**ATXN10, Ataxin-10 in Bos taurus**

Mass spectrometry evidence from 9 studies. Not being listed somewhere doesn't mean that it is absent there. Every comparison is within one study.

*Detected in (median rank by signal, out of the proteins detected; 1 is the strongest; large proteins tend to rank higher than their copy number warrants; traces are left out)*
  arcuate nucleus | #1400 of 4300 (1 study)
  testis | #1400 of 4400 (1 study)
  anterior pituitary | #1500 of 3800 (1 study)
  submandibular gland | #1500 of 3100 (1 study)
  kidney | #2200 of 5200 (1 study)
  cumulus cells | #1500 of 2100 (1 study)
  MDBK cells | #1800 of 3100 (1 study)
  MDBK cells (Bos taurus with Caprine alphaherpesvirus 1) | #1900 of 3100 (1 study)
  granulosa cells | #2300 of 4100 (1 study)

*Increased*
  primary bovine myoblast lines derived from skeletal muscle and expanded in culture | conventional differentiation medium vs undifferentiated myoblasts in myoblast medium | 1.7-fold (n=2)